# A8K3K1 – cDNA FLJ78096, highly similar to Homo sapiens actin, alpha, cardiac muscle (ACTC), mRNA in Homo sapiens

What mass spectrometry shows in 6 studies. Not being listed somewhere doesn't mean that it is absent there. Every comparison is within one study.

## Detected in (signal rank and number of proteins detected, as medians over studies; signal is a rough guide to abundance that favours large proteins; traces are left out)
* craniopharyngioma: rank 37 of 5300 (1 study)
* TIG-3 cells: rank 160 of 6700 (1 study)
* kidney perfusate: rank 72 of 310 (1 study)
* hTERT-BJ-5ta fibroblasts: rank 400 of 2300 (1 study)
* carotid artery: rank 210 of 370 (1 study)

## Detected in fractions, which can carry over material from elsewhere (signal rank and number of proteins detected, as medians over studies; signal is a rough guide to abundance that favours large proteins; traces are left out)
* monocyte-derived macrophages, cell surface: rank 40 of 890 (1 study)

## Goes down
* human carotid artery tissue | complicated lesion vs atheromatous plaque | quantified only in Atheroma (n=5)